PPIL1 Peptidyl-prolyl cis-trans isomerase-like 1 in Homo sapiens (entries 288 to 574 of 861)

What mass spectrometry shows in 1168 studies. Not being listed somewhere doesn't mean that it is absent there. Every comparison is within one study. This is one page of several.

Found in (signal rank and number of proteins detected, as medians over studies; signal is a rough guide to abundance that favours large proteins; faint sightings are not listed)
  lung: no. 1700 of 5800 (5 studies, 1300 to 2200)
  HFFF-TERT fibroblasts (Homo sapiens with Human betaherpesvirus 5): no. 1900 of 7000 (2 studies, 1200 to 2500)
  Huh7 cells (Homo sapiens with SARS coronavirus): no. 1800 of 6500 (1 study)
  Caki-1 cells: no. 1300 of 3400 (1 study)
  adipose tissue mast cells: no. 1200 of 3000 (1 study)
  KM12SM cells: no. 1800 of 6700 (1 study)
  ventricular zone: no. 1100 of 2600 (1 study)
  skin mast cells: no. 1200 of 2900 (1 study)
  tear fluid: no. 1200 of 2700 (6 studies, 960 to 1800)
  MM.1S cells: no. 1700 of 5600 (8 studies, middle half 1400 to 2200)
  medulla oblongata: no. 1200 of 2900 (1 study)
  Burkitt lymphoma tumor: no. 1600 of 4900 (1 study)
  PL45 cells: no. 1100 of 2500 (1 study)
  Caco-2 cells: no. 1600 of 4900 (6 studies, 880 to 2200)
  MCF10A cells: no. 1700 of 6000 (8 studies, middle half 1600 to 2600)
  MUTZ-3 cells: no. 1500 of 4200 (1 study)
  KG-1a cells: no. 1700 of 6000 (1 study)
  HEL92.1.7 cells: no. 1700 of 5800 (1 study)
  KM12L4a cells: no. 1700 of 5600 (1 study)
  A2780 cells: no. 1900 of 7300 (3 studies, 1800 to 2500)
  ChiPS4 cells: no. 1400 of 3900 (1 study)
  pheochromocytoma cells: no. 1400 of 3600 (1 study)
  amygdala: no. 940 of 1700 (1 study)
  EOL-1 cells: no. 1700 of 5900 (1 study)
  MM6 cells: no. 1800 of 5900 (1 study)
  urothelial cells: no. 2000 of 7500 (1 study)
  low-density neutrophils: no. 1300 of 3200 (1 study)
  NCI-H23 cells: no. 1800 of 6100 (2 studies, 860 to 2700)
  pancreatic stroma: no. 1700 of 5300 (1 study)
  22Rv1 cells: no. 1600 of 5100 (9 studies, middle half 950 to 1900)
  astrocytes: no. 1400 of 4000 (3 studies, 1400 to 2600)
  activated CD4+ T cells: no. 1300 of 3400 (1 study)
  rectal cancer: no. 1500 of 4000 (1 study)
  IMR-90 cells: no. 2000 of 7500 (1 study)
  aortic smooth muscle cells: no. 1700 of 5300 (1 study)
  melanoma: no. 2000 of 7300 (3 studies, 1000 to 2000)
  SET-2 cells: no. 1800 of 5900 (1 study)
  NCI-H292 cells: no. 1800 of 6000 (1 study)
  AGS cells: no. 1700 of 5300 (3 studies, 1600 to 2400)
  liver metastasis: no. 1900 of 7000 (1 study)
  thyroid: no. 1000 of 1900 (1 study)
  urothelial cells (Homo sapiens with BK polyomavirus): no. 2000 of 7500 (1 study)
  prefrontal cortex: no. 2100 of 8500 (1 study)
  PEO1 cells: no. 1800 of 6300 (1 study)
  HFFF2 cells: no. 1900 of 6700 (1 study)
  2-cell embryo: no. 1800 of 6100 (1 study)
  temporal cortex: no. 1600 of 4800 (2 studies)
  blood platelets: no. 1200 of 2600 (2 studies, 870 to 1500)
  mesenchymal stem cells: no. 1800 of 6300 (3 studies, 1400 to 2100)
  patient-derived tumoroids: no. 1900 of 6600 (1 study)
  HFE cells: no. 960 of 1700 (1 study)
  pancreatic cancer cells: no. 1800 of 5900 (2 studies, 1100 to 2500)
  Mono-Mac-6 cells: no. 1800 of 6000 (1 study)
  MDA-MB-468 cells: no. 1800 of 5600 (5 studies, 970 to 2600)
  T47D cells: no. 1700 of 5200 (6 studies, 550 to 3800)
  liver spheroids: no. 1800 of 5900 (1 study)
  peripheral blood mononuclear cells: no. 1800 of 6100 (4 studies, 1100 to 2800)
  BT-474 cells: no. 1800 of 5800 (4 studies, 840 to 2800)
  brain: no. 1600 of 4900 (4 studies, 750 to 2700)
  conventional CD4+ T cells: no. 1300 of 3000 (1 study)
  skin fibroblasts: no. 1600 of 4500 (5 studies, 1300 to 2900)
  diffuse intrinsic pontine glioma cells: no. 1200 of 2600 (1 study)
  PANC-1 and stellate cell co-culture: no. 1100 of 2200 (1 study)
  THP-1 macrophages: no. 1700 of 4800 (8 studies, middle half 1300 to 2100)
  T cells: no. 1500 of 3700 (5 studies, 600 to 2700)
  cerebral cortex: no. 1800 of 5500 (4 studies, 1200 to 2600)
  iPSC-derived microglia: no. 1900 of 6500 (3 studies, 980 to 2400)
  iPSC-derived neuronal cells: no. 2100 of 7600 (1 study)
  glioblastoma stem cells: no. 1400 of 3400 (1 study)
  RD cells (Homo sapiens with Enterovirus A71): no. 1200 of 2600 (1 study)
  VL-17A cells: no. 1900 of 6100 (1 study)
  iPS cells: no. 2000 of 7100 (2 studies, 1500 to 2500)
  ACHN cells: no. 1400 of 3400 (1 study)
  RMG-1 cells: no. 1200 of 2500 (1 study)
  BeWo b30 cells: no. 1500 of 4000 (1 study)
  HSMM-C3 cells: no. 1600 of 4100 (1 study)
  medulloblastoma: no. 2100 of 7700 (2 studies, 1900 to 2400)
  RD cells: no. 2100 of 7700 (2 studies, 1900 to 2300)
  H4 cells: no. 1700 of 5100 (1 study)
  cortical plate: no. 1200 of 2600 (1 study)
  NCI-H1650 cells: no. 1400 of 3300 (1 study)
  hippocampus: no. 1600 of 4100 (4 studies, 930 to 2200)
  regulatory T cells: no. 1400 of 3100 (1 study)
  NALM-6 cells: no. 2200 of 8100 (1 study)
  MCF7 and T47D cells: no. 2100 of 7400 (1 study)
  urothelial tumor cells: no. 1500 of 3700 (1 study)
  1BR3-hTERT cells: no. 2100 of 7400 (1 study)
  HFF-1 cells: no. 1800 of 5400 (3 studies, 1600 to 2100)
  OCI-AML3 cells: no. 1700 of 5100 (2 studies, 1600 to 1900)
  blastocyst: no. 1900 of 5800 (1 study)
  hepatocyte spheroids: no. 1400 of 3200 (1 study)
  PLB-985 cells: no. 1900 of 5900 (1 study)
  A549 cells (Homo sapiens with Human adenovirus C serotype 5): no. 1800 of 5600 (1 study)
  Caco-2 cells (Homo sapiens with Severe acute respiratory syndrome coronavirus 2): no. 1800 of 5100 (4 studies, 1200 to 2900)
  VCaP cells: no. 2000 of 6300 (2 studies, 1700 to 2200)
  bone marrow leukemic blasts: no. 1100 of 2200 (1 study)
  cortical organoids: no. 1700 of 4900 (4 studies, 1200 to 3300)
  skin organoid epidermis: no. 2100 of 7100 (1 study)
  T24 cells: no. 1900 of 5700 (3 studies, 1200 to 3300)
  HPNE cells: no. 1700 of 4900 (1 study)
  peripheral blood leukemia cells: no. 1900 of 5600 (3 studies, 1900 to 2300)
  CFPAC-1 cells: no. 1200 of 2200 (2 studies, 1100 to 1200)
  MIA PaCa-2 cells: no. 1900 of 5600 (10 studies, middle half 1600 to 2400)
  HL-60 cells: no. 1900 of 5500 (4 studies, 670 to 3500)
  stem cell-derived cardiomyocyte aggregates: no. 1600 of 4000 (1 study)
  H1792 cells: no. 1300 of 2900 (1 study)
  Huh7 cells (Homo sapiens with Zika virus): no. 1100 of 1800 (1 study)
  SW480 cells: no. 2000 of 6700 (8 studies, middle half 1400 to 2500)
  iPSC-derived cortical neurons: no. 1800 of 5500 (2 studies, 1400 to 2300)
  entorhinal cortex: no. 1700 of 4800 (1 study)
  umbilical cord blood: no. 1200 of 2200 (1 study)
  BJ-5ta cells: no. 2000 of 6400 (1 study)
  HPAC cells: no. 1200 of 2400 (1 study)
  CD3+ T cells: no. 1400 of 3100 (1 study)
  perirhinal cortex: no. 1800 of 4900 (1 study)
  SW480 and SW620 cells: no. 1500 of 3700 (1 study)
  Ewing sarcoma xenograft tumors (Homo sapiens with Mus musculus): no. 1900 of 5600 (1 study)
  Ishikawa cells: no. 1900 of 5400 (2 studies, 1300 to 2400)
  valve interstitial cells: no. 2200 of 7600 (1 study)
  peripheral blood AML blasts: no. 1900 of 5500 (1 study)
  SNU-C5 cells (Homo sapiens with Escherichia coli): no. 2400 of 9100 (1 study)
  N/TERT keratinocytes: no. 1700 of 4700 (1 study)
  frontal cortex: no. 1900 of 5500 (2 studies, 1600 to 2200)
  U2OS cells: no. 1800 of 4800 (20 studies, middle half 1100 to 2200)
  myotubes: no. 1500 of 3500 (2 studies, 1400 to 1600)
  CD34+ hematopoietic stem/progenitor cells: no. 2100 of 7000 (1 study)
  brainstem: no. 1600 of 4000 (1 study)
  dentate gyrus: no. 1800 of 4900 (1 study)
  fibroblasts (Homo sapiens with human cytomegalovirus): no. 2100 of 6600 (1 study)
  NB4 cells: no. 1800 of 4900 (2 studies, 1400 to 2200)
  aortic endothelial cells: no. 2000 of 6100 (2 studies, 1600 to 2500)
  vertebra: no. 2000 of 5700 (1 study)
  OV81.2 cells: no. 2200 of 7200 (1 study)
  transplanted colon organoids: no. 1800 of 4700 (1 study)
  SKM-1 cells: no. 2000 of 6000 (1 study)
  A549-hACE2 cells (Homo sapiens with Severe acute respiratory syndrome coronavirus 2): no. 2100 of 6700 (1 study)
  SW1990 cells: no. 2200 of 7000 (1 study)
  ACH-3P cells: no. 1300 of 2600 (1 study)
  H1944 cells: no. 1300 of 2700 (1 study)
  Hs 766T cells: no. 1400 of 2700 (1 study)
  NB1 cells: no. 2400 of 8300 (2 studies, 1900 to 2900)
  aortic valve: no. 1600 of 3800 (1 study)
  OCI-AML2 cells: no. 1900 of 5200 (2 studies, 1700 to 2100)
  neutrophils: no. 1400 of 2900 (5 studies, 740 to 1700)
  breast tumor: no. 1800 of 4700 (4 studies, 1300 to 2600)
  MOLM-13 cells: no. 2000 of 5800 (3 studies, 380 to 2200)
  hTERT RPE-1 cells: no. 2300 of 7800 (2 studies, 2000 to 2700)
  jejunal enterocytes: no. 2100 of 6200 (1 study)
  KM12C cells: no. 2200 of 6800 (1 study)
  A375 cells: no. 2100 of 6000 (13 studies, middle half 1500 to 2400)
  HaCaT cells: no. 1700 of 3900 (7 studies, 710 to 2400)
  HT-29 cells: no. 2200 of 7100 (6 studies, 1100 to 3100)
  PL-21 cells: no. 2000 of 5700 (1 study)
  SNU-C5 cells: no. 2400 of 8000 (1 study)
  RH36 cells: no. 1700 of 4300 (1 study)
  medulloblastoma tumor: no. 2400 of 8300 (1 study)
  coronary artery endothelial cells: no. 1800 of 4700 (3 studies, 1500 to 2300)
  CHME3 cells: no. 1600 of 3800 (1 study)
  C-28/I2 cells: no. 1700 of 3800 (1 study)
  THP-1 cells (Homo sapiens with Semliki Forest virus): no. 1900 of 4900 (1 study)
  AML blasts: no. 2000 of 5800 (2 studies, 1900 to 2200)
  myoblasts: no. 1600 of 3400 (1 study)
  SU-DIPGXIII cells: no. 1400 of 2600 (1 study)
  MO3.13 cells: no. 1400 of 2600 (2 studies, 1100 to 1700)
  skeletal muscle: no. 1500 of 2900 (8 studies, middle half 1300 to 1900)
  lentoid bodies: no. 2500 of 8700 (1 study)
  pancreas: no. 1800 of 4400 (4 studies, 1600 to 2200)
  PNT1A cells: no. 2000 of 5300 (1 study)
  trophectoderm stem cells: no. 1500 of 3000 (1 study)
  CaOV3 cells: no. 1900 of 5000 (1 study)
  Hs 578T cells: no. 2000 of 5600 (2 studies, 2000 to 2100)
  cardiac fibroblasts: no. 1500 of 3200 (2 studies, 1400 to 1700)
  iPSC-derived podocytes: no. 1600 of 3400 (1 study)
  lung microvascular endothelial cells: no. 1800 of 4600 (1 study)
  colorectal tumor: no. 2100 of 6100 (3 studies, 980 to 3800)
  internal thoracic artery endothelial cells: no. 1500 of 3000 (1 study)
  left ventricle myocardium: no. 1400 of 2700 (2 studies, 1200 to 1700)
  MV4-11 cells: no. 2200 of 6300 (6 studies, 1200 to 2500)
  meibomian gland carcinoma cells: no. 1700 of 3800 (1 study)
  myoblasts (Homo sapiens with Zika virus): no. 1600 of 3300 (1 study)
  meninges: no. 1500 of 3100 (1 study)
  bronchial epithelial cells: no. 1900 of 4600 (2 studies, 1700 to 2000)
  RS4;11 cells: no. 2100 of 5800 (1 study)
  SD-1 cells: no. 2100 of 5700 (1 study)
  DLD-1 cells: no. 1700 of 3800 (9 studies, middle half 1100 to 1800)
  HFFF-TERT fibroblasts: no. 2300 of 6900 (2 studies, 1600 to 2900)
  AML cells: no. 2100 of 5800 (4 studies, 830 to 3800)
  HMEC-1 cells: no. 1600 of 3300 (1 study)
  RKO cells: no. 2000 of 5200 (9 studies, middle half 1400 to 2200)
  NIH:OVCAR-3 cells: no. 1900 of 4900 (1 study)
  Huh7 cells (Homo sapiens with Dengue virus): no. 1200 of 1800 (1 study)
  colorectal cancer organoids: no. 2200 of 6300 (2 studies, 1800 to 2600)
  A549-hACE2 cells: no. 2300 of 6700 (1 study)
  NUGC cells: no. 1300 of 2200 (1 study)
  H4 neuroglioma cells: no. 1600 of 3500 (1 study)
  SGBS preadipocytes: no. 1400 of 2600 (1 study)
  spleen: no. 1600 of 3200 (1 study)
  WPMY-1 cells: no. 1500 of 3100 (1 study)
  RPE1 cells: no. 1900 of 4600 (3 studies, 1600 to 1900)
  92-1 cells: no. 1500 of 2900 (1 study)
  intrahepatic cholangiocarcinoma cell lines: no. 1500 of 2700 (1 study)
  bronchial epithelial cells (Homo sapiens with Severe acute respiratory syndrome-related coronavirus): no. 2100 of 5400 (1 study)
  HMC3 cells: no. 2500 of 8100 (2 studies, 1600 to 3500)
  MDA-MB-231-LM2 cells: no. 2100 of 5600 (1 study)
  iPSC-derived macrophages: no. 1900 of 4500 (4 studies, 1700 to 2700)
  CA1 region of hippocampus: no. 2100 of 5300 (1 study)
  ME-1 cells: no. 2200 of 5800 (1 study)
  hepatocyte-like cells: no. 1600 of 3300 (1 study)
  bronchial epithelial cells (Homo sapiens with Severe acute respiratory syndrome coronavirus 2): no. 2100 of 5400 (1 study)
  HFFF-TERT fibroblasts (Homo sapiens with Vaccinia virus): no. 2400 of 6900 (2 studies, 1700 to 3100)
  AsPC-1 cells: no. 1800 of 4000 (3 studies, 1600 to 2800)
  iPSC-derived endothelial cells: no. 2300 of 6700 (1 study)
  right ventricle myocardium: no. 1500 of 2600 (1 study)
  high-grade glioma: no. 1700 of 3500 (2 studies, 1500 to 1800)
  mammary epithelial and breast cancer cell lines: no. 1900 of 4300 (1 study)
  hepatic progenitor cells: no. 1700 of 3400 (1 study)
  KGN cells: no. 1800 of 4100 (3 studies, 330 to 2000)
  BxPC-3 cells: no. 1400 of 2400 (1 study)
  ovarian clear cell carcinoma cells: no. 2200 of 6100 (1 study)
  MRC-5 cells: no. 2000 of 4700 (2 studies, 1300 to 2600)
  UM-UC-3 cells: no. 2100 of 5200 (1 study)
  urothelial tumoroids: no. 1800 of 3800 (1 study)
  T2 cells: no. 2000 of 4700 (1 study)
  monocyte-derived macrophages: no. 2200 of 5800 (4 studies, 1200 to 3600)
  tumor: no. 2300 of 6200 (1 study)
  Huh-7 Lunet cells: no. 1500 of 2700 (1 study)
  melanoma tumor: no. 1500 of 2700 (1 study)
  type 1 skeletal muscle fibers: no. 1300 of 1900 (1 study)
  uterine fluid: no. 1400 of 2400 (1 study)
  pancreatic stellate cells: no. 1900 of 4200 (1 study)
  lung tumor: no. 2000 of 4700 (5 studies, 1700 to 3000)
  amniotic fluid cells: no. 1500 of 2700 (1 study)
  SIG-M5 cells: no. 2200 of 5800 (1 study)
  A-498 cells: no. 2100 of 5300 (2 studies, 1800 to 2500)
  olfactory neuroepithelial cells: no. 1600 of 2900 (1 study)
  BT-549 cells: no. 2300 of 5900 (4 studies, 1500 to 4000)
  Capan-2 cells: no. 1400 of 2400 (3 studies, 1300 to 1900)
  2102Ep cells: no. 1700 of 3200 (1 study)
  OE33 cells: no. 2200 of 5500 (1 study)
  hippocampal graft (Homo sapiens with Mus musculus): no. 2600 of 7600 (1 study)
  primary hepatocytes: no. 2200 of 5400 (2 studies, 2000 to 2300)
  tumor pericytes: no. 2200 of 5600 (1 study)
  colorectal adenoma: no. 2100 of 5200 (2 studies, 2000 to 2300)
  UPMM3 cells: no. 1700 of 3200 (1 study)
  DKFZ-BT40 cells: no. 2200 of 5600 (1 study)
  intracellular in epithelial cells (Pseudomonas aeruginosa with Homo sapiens): no. 1900 of 4200 (1 study)
  stratum corneum: no. 1800 of 3500 (1 study)
  iPSC-derived astrocytes: no. 2500 of 6800 (4 studies, 1400 to 3500)
  CD8+ T cells: no. 1600 of 2800 (2 studies, 1400 to 1800)
  NT2-D1 cells: no. 2100 of 4800 (1 study)
  ARPE-19 cells: no. 2500 of 6600 (2 studies, 1600 to 3300)
  thoracic aorta: no. 2500 of 6800 (1 study)
  pleura: no. 2300 of 5500 (1 study)
  HUVEC-CS cells: no. 2300 of 5900 (1 study)
  A549-ACE2 cells (Homo sapiens with Severe acute respiratory syndrome coronavirus 2): no. 2300 of 5700 (3 studies, 1100 to 2600)
  platelets: no. 1800 of 3500 (3 studies, 590 to 2300)
  skin: no. 1800 of 3400 (5 studies, 1200 to 2200)
  SK-N-SH cells: no. 1800 of 3300 (1 study)
  neuroepithelial stem cells: no. 1700 of 3200 (1 study)
  CD8+ T cell clones: no. 1600 of 2800 (1 study)
  MRC-5 cells (Homo sapiens with Simian adenovirus Y25 with Severe acute respiratory syndrome coronavirus 2): no. 2400 of 5900 (1 study)
  HPAF-II cells: no. 1900 of 3800 (2 studies, 1400 to 2400)
  brain microvascular endothelial cells: no. 2100 of 4900 (5 studies, 1700 to 2600)
  pancreatic tumor epithelium: no. 1700 of 3200 (1 study)
  LM3 cells: no. 2200 of 5300 (1 study)
  U-87 MG cells: no. 2200 of 5200 (4 studies, 680 to 2800)
  AMO-1 cells: no. 1900 of 3900 (2 studies, 1800 to 2100)
  MDA-MB-435 cells: no. 1400 of 2000 (1 study)
  lymph node: no. 1400 of 2000 (1 study)
  olfactory bulb: no. 1700 of 3000 (2 studies, 1400 to 2000)
  LS1034 cells: no. 2800 of 7900 (1 study)
  MelJuSo cells: no. 2200 of 5000 (2 studies, 1900 to 2500)
  renal proximal tubular epithelial cells: no. 2700 of 7500 (1 study)
  GAMG cells: no. 2600 of 7000 (2 studies, 2100 to 3100)
  ovarian carcinoma: no. 2100 of 4400 (1 study)
  exocrine pancreas parenchyma: no. 2400 of 5900 (1 study)
  NCI-H1568 cells: no. 2600 of 7200 (1 study)
  KM12 cells: no. 2300 of 5500 (2 studies, 1700 to 3000)
  SK-N-SH cells (Homo sapiens with West Nile virus): no. 1800 of 3200 (1 study)
  A549-ACE2 cells: no. 2400 of 5700 (3 studies, 990 to 2700)
  DU145 cells: no. 2500 of 6200 (2 studies, 1700 to 3300)
  low-grade serous ovarian carcinoma cell lines: no. 2300 of 5500 (1 study)
  HepaRG cells: no. 1500 of 2400 (1 study)
  tumor interstitial fluid: no. 1500 of 2200 (1 study)
  differentiated neurons: no. 1800 of 3200 (1 study)
  esophagus: no. 2400 of 5900 (2 studies, 1900 to 2900)
  keratinocytes: no. 2000 of 4100 (6 studies, 1100 to 2500)